## Mus musculus Kif7 Kinesin-like protein KIF7 [B7ZNG0]

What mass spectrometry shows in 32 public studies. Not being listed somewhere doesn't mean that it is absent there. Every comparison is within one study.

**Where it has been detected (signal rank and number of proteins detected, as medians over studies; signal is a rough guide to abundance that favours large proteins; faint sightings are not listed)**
- B16-F10 cells  #2500 of 7400 (1 study)
- thoracic aorta  #2700 of 7900 (1 study)
- MH22a cells  #2500 of 6300 (1 study)
- glomeruli  #3400 of 9700 (1 study)
- spermatocytes  #3000 of 7000 (1 study)
- MutuDC cells  #3000 of 6400 (1 study)
- T cells  #3400 of 7400 (1 study)
- anterior presomitic mesoderm  #3900 of 7500 (1 study)
- somites  #3900 of 7500 (1 study)
- embryo head  #3900 of 7400 (1 study)
- cytotoxic T cells  #3700 of 6600 (1 study)
- posterior presomitic mesoderm  #4300 of 7400 (1 study)
- embryonic stem cells  #4100 of 6000 (4 studies, 3400 to 4900)
- kidney glomerulus  #5000 of 8800 (1 study)
- IMG microglial cells  #4900 of 8300 (1 study)
- blood progenitor cells  #4900 of 8300 (1 study)
- fibroblasts  #4900 of 7900 (1 study)
- embryonic fibroblasts  #4600 of 6700 (3 studies, 3200 to 6100)
- C2C12 cells  #4700 of 7200 (1 study)
- spermatogonia  #5000 of 7300 (1 study)
- CD8+ T cells  #5200 of 7700 (1 study)
- testis  #6000 of 9600 (2 studies, 5500 to 6400)

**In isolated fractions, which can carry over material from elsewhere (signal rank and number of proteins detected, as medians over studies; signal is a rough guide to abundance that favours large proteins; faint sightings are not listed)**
- RAW264.7 cells, exosomes  #150 of 790 (1 study)

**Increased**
- day 3 vs day 0 of reprogramming, wild-type — mouse embryonic fibroblasts and early iPSC colonies during reprogramming with Yamanaka factors — 6× (n=3)
- wild-type LSD1 rescue vs Lsd1 knockout — mouse CCE embryonic stem cells — 1.3× (n=4)
- catalytic-mutant LSD1 (A540E/K662A) rescue vs Lsd1 knockout — mouse CCE embryonic stem cells — 1.4× (n=4)
- early diplotene vs late pachytene spermatocytes — sorted male germ cells from mouse testis — 3.9× (n=3)
- HDAC1 knockout vs wild type, under classical Th2 polarisation — in vitro polarised CD4+ T cells from spleen and lymph nodes of mice — 1.4× (n=4)

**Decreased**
- FOXK1 overexpression vs empty vector, both activated with CD3/CD28 for 24 h — primary CD4+ T cells from mice transduced with a Foxk1 vector vs primary CD4+ T cells from mice transduced with an empty vector — 1.6× (n=4)
- CYLD-deficient vs wild-type, day 3 of reprogramming — mouse embryonic fibroblasts and early iPSC colonies during reprogramming with Yamanaka factors — 2× (n=3)
- CYLD-deficient vs wild-type, day 4 of reprogramming — mouse embryonic fibroblasts and early iPSC colonies during reprogramming with Yamanaka factors — 1.9× (n=3)
- Lsd1 knockout vs wild type — mouse CCE embryonic stem cells — 1.4× (n=4)
- 50 nM rapamycin (40 h) vs DMSO in Ctu1 knockout cells — mouse EPP2 pancreatic cancer cells with doxycycline-induced Cas9 — 1.5× (n=5)
- zygotene vs leptotene spermatocytes — sorted male germ cells from mouse testis — 8.1× (n=3)
- hypoxia vs normoxia, wild type — murine T cells — 1.6× (n=4)

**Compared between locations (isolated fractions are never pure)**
- GFP-positive interneurons vs GFP-negative cells, both sham — Mus musculus — 6.6× higher (n=6)

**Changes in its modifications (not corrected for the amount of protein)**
- S659 phosphorylation (B7ZNG0): dexamethasone vs untreated, both unstimulated — mouse 3T3-L1 adipocytes differentiated in culture — 3.2× lower (n=4)
- S662 phosphorylation (B7ZNG0): dexamethasone vs untreated, both unstimulated — mouse 3T3-L1 adipocytes differentiated in culture — 2.3× lower (n=4)
- S900 phosphorylation (B7ZNG0): HBSS starvation (1 h) vs fed DMEM, in ULK1-re-expressing cells — ULK1/ULK2 double knockout mouse embryonic fibroblasts — 1.7× higher (n=5)
- S903 phosphorylation (B7ZNG0): dexamethasone vs untreated, both insulin-stimulated — mouse 3T3-L1 adipocytes differentiated in culture — 4× lower (n=4)